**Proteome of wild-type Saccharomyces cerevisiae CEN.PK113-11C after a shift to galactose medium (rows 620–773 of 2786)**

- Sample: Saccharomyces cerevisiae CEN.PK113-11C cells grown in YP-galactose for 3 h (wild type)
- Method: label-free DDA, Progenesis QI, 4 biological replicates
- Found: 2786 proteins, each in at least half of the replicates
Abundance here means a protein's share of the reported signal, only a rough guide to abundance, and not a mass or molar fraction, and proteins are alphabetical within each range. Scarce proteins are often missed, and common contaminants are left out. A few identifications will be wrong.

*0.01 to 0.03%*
{"gene": "CENPK1137D_1", "protein_id": "N1NYI1", "description": "YML131W-like protein"}
{"gene": "CENPK1137D_1000", "protein_id": "N1P803", "description": "F-actin-capping protein subunit alpha"}
{"gene": "CENPK1137D_1055", "protein_id": "N1P837", "description": "Pet10p"}
{"gene": "CENPK1137D_1129", "protein_id": "N1NZM5", "description": "Ribose-phosphate pyrophosphokinase 1"}
{"gene": "CENPK1137D_1151", "protein_id": "N1P147", "description": "Aminopeptidase"}
{"gene": "CENPK1137D_1283", "protein_id": "N1P0Y9", "description": "Vacuolar transporter chaperone complex subunit 4"}
{"gene": "CENPK1137D_1292", "protein_id": "N1P3B0", "description": "Dolichyl-diphosphooligosaccharide--protein glycosyltransferase subunit 1"}
{"gene": "CENPK1137D_1403", "protein_id": "N1P185", "description": "Carbamoyl phosphate synthase arginine-specific large chain"}
{"gene": "CENPK1137D_141", "protein_id": "N1NYS7", "description": "Aldehyde dehydrogenase"}
{"gene": "CENPK1137D_1463", "protein_id": "N1P1E2", "description": "glucan endo-1,3-beta-D-glucosidase"}
{"gene": "CENPK1137D_1561", "protein_id": "N1NVG2", "description": "Spp1p"}
{"gene": "CENPK1137D_1579", "protein_id": "N1NX33", "description": "Vps30p"}
{"gene": "CENPK1137D_16", "protein_id": "N1NYJ8", "description": "Erv25p"}
{"gene": "CENPK1137D_1607", "protein_id": "N1P1L8", "description": "Nucleolar GTP-binding protein 1"}
{"gene": "CENPK1137D_1638", "protein_id": "N1NW46", "description": "Mitochondrial import inner membrane translocase subunit TIM50"}
{"gene": "CENPK1137D_1641", "protein_id": "N1NVH8", "description": "Glutaredoxin"}
{"gene": "CENPK1137D_1688", "protein_id": "N1NW64", "description": "Rrp12p"}
{"gene": "CENPK1137D_1703", "protein_id": "N1NW72", "description": "Pdh1p"}
{"gene": "CENPK1137D_1705", "protein_id": "N1NW01", "description": "Probable electron transfer flavoprotein subunit alpha"}
{"gene": "CENPK1137D_1711", "protein_id": "N1NVJ2", "description": "DNA-directed RNA polymerase"}
{"gene": "CENPK1137D_1760", "protein_id": "N1NW21", "description": "Chorismate mutase"}
{"gene": "CENPK1137D_1762", "protein_id": "N1P257", "description": "Cytosine deaminase"}
{"gene": "CENPK1137D_1796", "protein_id": "N1NVK9", "description": "proteasome endopeptidase complex"}
{"gene": "CENPK1137D_1801", "protein_id": "N1NVL0", "description": "Rpn7p"}
{"gene": "CENPK1137D_1803", "protein_id": "N1NWG0", "description": "DNA-directed RNA polymerases I and III subunit RPAC1"}
{"gene": "CENPK1137D_1810", "protein_id": "N1NW43", "description": "Yar1p"}
{"gene": "CENPK1137D_1818", "protein_id": "N1NWH6", "description": "Ylh47p"}
{"gene": "CENPK1137D_1843", "protein_id": "N1NWJ1", "description": "RuvB-like helicase"}
{"gene": "CENPK1137D_1898", "protein_id": "N1NWL9", "description": "New1p"}
{"gene": "CENPK1137D_1961", "protein_id": "N1NVP2", "description": "Glycerol-3-phosphate dehydrogenase"}
{"gene": "CENPK1137D_1989", "protein_id": "N1NY41", "description": "1,3-beta-glucanosyltransferase"}
{"gene": "CENPK1137D_1992", "protein_id": "N1P2T3", "description": "Mdm38p"}
{"gene": "CENPK1137D_2005", "protein_id": "N1NWD9", "description": "Cmk2p"}
{"gene": "CENPK1137D_2043", "protein_id": "N1NWU1", "description": "Uncharacterized protein"}
{"gene": "CENPK1137D_2062", "protein_id": "N1P2Z3", "description": "Cue5p"}
{"gene": "CENPK1137D_2066", "protein_id": "N1NVR3", "description": "ATP-dependent RNA helicase DBP5"}
{"gene": "CENPK1137D_2146", "protein_id": "N1NVS9", "description": "Phosphoribosylaminoimidazole carboxylase"}
{"gene": "CENPK1137D_2174", "protein_id": "N1NYI3", "description": "proteasome endopeptidase complex"}
{"gene": "CENPK1137D_2225", "protein_id": "N1NWS2", "description": "Nicotinate phosphoribosyltransferase"}
{"gene": "CENPK1137D_2269", "protein_id": "N1NYR9", "description": "Sec63p"}
{"gene": "CENPK1137D_2285", "protein_id": "N1NWW4", "description": "V-type proton ATPase subunit a"}
{"gene": "CENPK1137D_2291", "protein_id": "N1NVX9", "description": "Cap-associated protein CAF20"}
{"gene": "CENPK1137D_2357", "protein_id": "N1P3V0", "description": "DNA-directed RNA polymerase subunit"}
{"gene": "CENPK1137D_2419", "protein_id": "N1NZ33", "description": "YOL098Cp-like protein"}
{"gene": "CENPK1137D_2420", "protein_id": "N1NX56", "description": "Tryptophan--tRNA ligase, cytoplasmic"}
{"gene": "CENPK1137D_2493", "protein_id": "N1NXR4", "description": "Importin subunit alpha"}
{"gene": "CENPK1137D_2498", "protein_id": "N1NXR7", "description": "Large ribosomal subunit protein uL11m"}
{"gene": "CENPK1137D_2504", "protein_id": "N1NZ94", "description": "Mrpl22p"}
{"gene": "CENPK1137D_2566", "protein_id": "N1NWJ5", "description": "Rpc19p"}
{"gene": "CENPK1137D_2567", "protein_id": "N1P4D0", "description": "RNA helicase"}
{"gene": "CENPK1137D_2568", "protein_id": "N1NXW5", "description": "Cyb5p"}
{"gene": "CENPK1137D_2619", "protein_id": "N1NZI4", "description": "Nucleolar protein 2"}
{"gene": "CENPK1137D_2635", "protein_id": "N1NXL4", "description": "PRA1 family protein"}
{"gene": "CENPK1137D_2694", "protein_id": "N1NZP8", "description": "Mitochondrial import inner membrane translocase subunit TIM23"}
{"gene": "CENPK1137D_2714", "protein_id": "N1NZR7", "description": "Arp2/3 complex 34 kDa subunit"}
{"gene": "CENPK1137D_2759", "protein_id": "N1NZV9", "description": "Hch1p"}
{"gene": "CENPK1137D_2790", "protein_id": "N1NY05", "description": "DNA repair protein RAD50"}
{"gene": "CENPK1137D_2792", "protein_id": "N1P524", "description": "Rpa49p"}
{"gene": "CENPK1137D_287", "protein_id": "N1P0L7", "description": "Faa4p"}
{"gene": "CENPK1137D_2963", "protein_id": "N1P9T2", "description": "3-isopropylmalate dehydratase"}
{"gene": "CENPK1137D_2989", "protein_id": "N1P3S6", "description": "4-aminobutyrate aminotransferase"}
{"gene": "CENPK1137D_3044", "protein_id": "N1P3X8", "description": "Twf1p"}
{"gene": "CENPK1137D_3081", "protein_id": "N1P3N9", "description": "SURF1-like protein"}
{"gene": "CENPK1137D_3131", "protein_id": "N1P3U4", "description": "Clathrin light chain"}
{"gene": "CENPK1137D_3257", "protein_id": "N1P2T1", "description": "FACT complex subunit"}
{"gene": "CENPK1137D_3268", "protein_id": "N1PA02", "description": "eIF-2-alpha kinase activator GCN1"}
{"gene": "CENPK1137D_3326", "protein_id": "N1P4G2", "description": "Coatomer subunit delta"}
{"gene": "CENPK1137D_333", "protein_id": "N1NYU8", "description": "RNA helicase"}
{"gene": "CENPK1137D_334", "protein_id": "N1NXS7", "description": "Msc1p"}
{"gene": "CENPK1137D_3367", "protein_id": "N1P361", "description": "DnaJ homolog 1, mitochondrial"}
{"gene": "CENPK1137D_3388", "protein_id": "N1PA26", "description": "Aminopeptidase P N-terminal domain-containing protein"}
{"gene": "CENPK1137D_3392", "protein_id": "N1P382", "description": "Ubiquitin carboxyl-terminal hydrolase"}
{"gene": "CENPK1137D_3443", "protein_id": "N1PA37", "description": "peptide-methionine (S)-S-oxide reductase"}
{"gene": "CENPK1137D_345", "protein_id": "N1P632", "description": "Amidophosphoribosyltransferase"}
{"gene": "CENPK1137D_3453", "protein_id": "N1PA39", "description": "uS12 prolyl 3,4-dihydroxylase"}
{"gene": "CENPK1137D_3459", "protein_id": "N1P551", "description": "ATP phosphoribosyltransferase"}
{"gene": "CENPK1137D_3469", "protein_id": "N1P561", "description": "glycerol-1-phosphatase"}
{"gene": "CENPK1137D_3475", "protein_id": "N1P6Z3", "description": "Rgi1p"}
{"gene": "CENPK1137D_3478", "protein_id": "N1PA44", "description": "Ribonucleoside-diphosphate reductase"}
{"gene": "CENPK1137D_3490", "protein_id": "N1P706", "description": "Altered inheritance of mitochondria protein 9, mitochondrial"}
{"gene": "CENPK1137D_3491", "protein_id": "N1P4Y2", "description": "2-oxoglutarate reductase"}
{"gene": "CENPK1137D_3502", "protein_id": "N1P3G8", "description": "anthranilate synthase"}
{"gene": "CENPK1137D_357", "protein_id": "N1P0S5", "description": "D-arabinono-1,4-lactone oxidase"}
{"gene": "CENPK1137D_3570", "protein_id": "N1P778", "description": "Uncharacterized protein"}
{"gene": "CENPK1137D_3583", "protein_id": "N1PA65", "description": "V-type proton ATPase subunit D"}
{"gene": "CENPK1137D_3610", "protein_id": "N1P7B4", "description": "D-lactate ferricytochrome C oxidoreductase"}
{"gene": "CENPK1137D_3624", "protein_id": "N1P5K4", "description": "Cation-transporting ATPase"}
{"gene": "CENPK1137D_3635", "protein_id": "N1P7D8", "description": "Mitochondrial import inner membrane translocase subunit"}
{"gene": "CENPK1137D_3659", "protein_id": "N1P5Q0", "description": "Protein FMP52, mitochondrial"}
{"gene": "CENPK1137D_3661", "protein_id": "N1P5F6", "description": "Nug1p"}
{"gene": "CENPK1137D_3679", "protein_id": "N1P5S1", "description": "Rpn3p"}
{"gene": "CENPK1137D_3723", "protein_id": "N1PA93", "description": "UDP-N-acetylglucosamine diphosphorylase"}
{"gene": "CENPK1137D_3739", "protein_id": "N1P5Y9", "description": "Dienelactone hydrolase domain-containing protein"}
{"gene": "CENPK1137D_383", "protein_id": "N1NYY8", "description": "FACT complex subunit POB3"}
{"gene": "CENPK1137D_3856", "protein_id": "N1P657", "description": "Phospho-2-dehydro-3-deoxyheptonate aldolase"}
{"gene": "CENPK1137D_3911", "protein_id": "N1P6A0", "description": "Rrp1p"}
{"gene": "CENPK1137D_3921", "protein_id": "N1P6A9", "description": "Grx3p"}
{"gene": "CENPK1137D_4018", "protein_id": "N1PAF2", "description": "ATP-dependent RNA helicase"}
{"gene": "CENPK1137D_4062", "protein_id": "N1P518", "description": "Coatomer subunit beta"}
{"gene": "CENPK1137D_408", "protein_id": "N1NZ11", "description": "Gsf2p"}
{"gene": "CENPK1137D_4127", "protein_id": "N1P573", "description": "Peptidyl-prolyl cis-trans isomerase"}
{"gene": "CENPK1137D_4156", "protein_id": "N1P6Y0", "description": "E3 ubiquitin ligase complex SCF subunit"}
{"gene": "CENPK1137D_4193", "protein_id": "N1PAI7", "description": "Ypr1p"}
{"gene": "CENPK1137D_4346", "protein_id": "N1P7I4", "description": "Peptidylprolyl isomerase"}
{"gene": "CENPK1137D_4353", "protein_id": "N1PAL9", "description": "S-(hydroxymethyl)glutathione dehydrogenase"}
{"gene": "CENPK1137D_4398", "protein_id": "N1PAM8", "description": "Rho GDP-dissociation inhibitor"}
{"gene": "CENPK1137D_44", "protein_id": "N1NX58", "description": "C-22 sterol desaturase ERG5"}
{"gene": "CENPK1137D_4471", "protein_id": "N1P7S2", "description": "Rnq1p"}
{"gene": "CENPK1137D_4497", "protein_id": "N1P684", "description": "Cell division control protein 10"}
{"gene": "CENPK1137D_4498", "protein_id": "N1PAP8", "description": "Large ribosomal subunit protein bL32m"}
{"gene": "CENPK1137D_4528", "protein_id": "N1PAQ4", "description": "MICOS complex subunit MIC10"}
{"gene": "CENPK1137D_4578", "protein_id": "N1PAR4", "description": "Hmt1p"}
{"gene": "CENPK1137D_4637", "protein_id": "N1P6K7", "description": "Nhp6bp"}
{"gene": "CENPK1137D_4646", "protein_id": "N1P853", "description": "Hsp70 nucleotide exchange factor FES1"}
{"gene": "CENPK1137D_4711", "protein_id": "N1P8A9", "description": "Very-long-chain 3-oxoacyl-CoA reductase"}
{"gene": "CENPK1137D_4730", "protein_id": "N1P9J4", "description": "alcohol O-acetyltransferase"}
{"gene": "CENPK1137D_4865", "protein_id": "N1P9P7", "description": "Shp1p"}
{"gene": "CENPK1137D_4873", "protein_id": "N1PAX3", "description": "Sec17p"}
{"gene": "CENPK1137D_4902", "protein_id": "N1P7E7", "description": "Ncl1p"}
{"gene": "CENPK1137D_4966", "protein_id": "N1P8W8", "description": "Tpd3p"}
{"gene": "CENPK1137D_4981", "protein_id": "N1P8X5", "description": "Erp1p"}
{"gene": "CENPK1137D_5028", "protein_id": "N1P1N6", "description": "cAMP-dependent protein kinase regulatory subunit"}
{"gene": "CENPK1137D_5037", "protein_id": "N1P463", "description": "Mitochondrial import inner membrane translocase subunit TIM44"}
{"gene": "CENPK1137D_5076", "protein_id": "N1P2A9", "description": "Sqt1p"}
{"gene": "CENPK1137D_5118", "protein_id": "N1P1V6", "description": "Tpm2p"}
{"gene": "CENPK1137D_5140", "protein_id": "N1P9A6", "description": "GTP-binding protein RHO3"}
{"gene": "CENPK1137D_5166", "protein_id": "N1P2I0", "description": "homoisocitrate dehydrogenase"}
{"gene": "CENPK1137D_5211", "protein_id": "N1P2M4", "description": "Deoxyhypusine synthase"}
{"gene": "CENPK1137D_5221", "protein_id": "N1P2N6", "description": "Protein phosphatase"}
{"gene": "CENPK1137D_5253", "protein_id": "N1P284", "description": "Cdc12p"}
{"gene": "CENPK1137D_5294", "protein_id": "N1P176", "description": "Cruciform DNA-recognizing protein 1"}
{"gene": "CENPK1137D_5354", "protein_id": "N1P1C6", "description": "Rpn10p"}
{"gene": "CENPK1137D_5397", "protein_id": "N1P523", "description": "Mitochondrial import inner membrane translocase subunit"}
{"gene": "CENPK1137D_557", "protein_id": "N1P1A0", "description": "Tfs1p"}
{"gene": "CENPK1137D_608", "protein_id": "N1NZF8", "description": "Cell division control protein 42 homolog"}
{"gene": "CENPK1137D_645", "protein_id": "N1P6Z9", "description": "Dcs1p"}
{"gene": "CENPK1137D_674", "protein_id": "N1NYJ3", "description": "glucan 1,3-beta-glucosidase"}
{"gene": "CENPK1137D_717", "protein_id": "N1P1N7", "description": "Importin-95"}
{"gene": "CENPK1137D_720", "protein_id": "N1P777", "description": "Nit3p"}
{"gene": "CENPK1137D_740", "protein_id": "N1P796", "description": "Actin-related protein 2/3 complex subunit 3"}
{"gene": "CENPK1137D_790", "protein_id": "N1P7E5", "description": "dihydroorotase"}
{"gene": "CENPK1137D_791", "protein_id": "N1P080", "description": "Rpn13p"}
{"gene": "CENPK1137D_799", "protein_id": "N1NYV0", "description": "Coronin"}
{"gene": "CENPK1137D_820", "protein_id": "N1P7H6", "description": "FK506-binding protein"}
{"gene": "CENPK1137D_844", "protein_id": "N1NYY6", "description": "dynamin GTPase"}
{"gene": "CENPK1137D_899", "protein_id": "N1NZ36", "description": "Lap4p"}
{"gene": "CENPK1137D_914", "protein_id": "N1NZ49", "description": "Sac1p"}
{"gene": "CENPK1137D_925", "protein_id": "N1P7S9", "description": "Multifunctional tryptophan biosynthesis protein"}
{"gene": "CENPK1137D_940", "protein_id": "N1P7U3", "description": "Endoplasmic reticulum transmembrane protein"}
{"gene": "CENPK1137D_975", "protein_id": "N1P7X6", "description": "Malic enzyme"}
{"gene": "COQ5", "protein_id": "N1NXB0", "description": "2-methoxy-6-polyprenyl-1,4-benzoquinol methylase, mitochondrial"}
{"gene": "EcGlgC-TM-HA_o", "protein_id": "EcGlgC-TM-HA_o", "description": "E.coli ADPglucose pyrophosphorylase triple point mutant with HA tag_USER cloning construct"}
{"gene": "NOP7", "protein_id": "N1P3N2", "description": "Pescadillo homolog"}
{"gene": "URA6", "protein_id": "N1P0Q1", "description": "Uridylate kinase"}